TCDM_04267 (Generic methyltransferase) in Trypanosoma cruzi

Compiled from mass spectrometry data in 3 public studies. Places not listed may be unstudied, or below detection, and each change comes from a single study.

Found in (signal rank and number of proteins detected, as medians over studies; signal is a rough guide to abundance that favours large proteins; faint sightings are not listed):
cultured cells [rank 340 of 3200 (3 studies, 280 to 860)]
cultured cells (Trypanosoma cruzi with Rattus norvegicus) [rank 960 of 3100 (1 study)]
cultured cells [rank 780 of 1900 (1 study)]

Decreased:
metacyclic trypomastigotes vs epimastigotes [Trypanosoma cruzi Sylvio X10 metacyclic trypomastigotes purified from culture vs Trypanosoma cruzi Sylvio X10 epimastigotes from axenic culture]: 1.3-fold (n=4)
amastigotes vs epimastigotes [Trypanosoma cruzi Sylvio X10 amastigotes purified from infected H9-C2 cardiomyocyte cultures vs Trypanosoma cruzi Sylvio X10 epimastigotes from axenic culture]: 2.8-fold (n=4)
cell-derived trypomastigotes vs epimastigotes [Trypanosoma cruzi Sylvio X10 cell culture-derived trypomastigotes from infected H9-C2 cardiomyocyte cultures vs Trypanosoma cruzi Sylvio X10 epimastigotes from axenic culture]: 1.5-fold (n=4)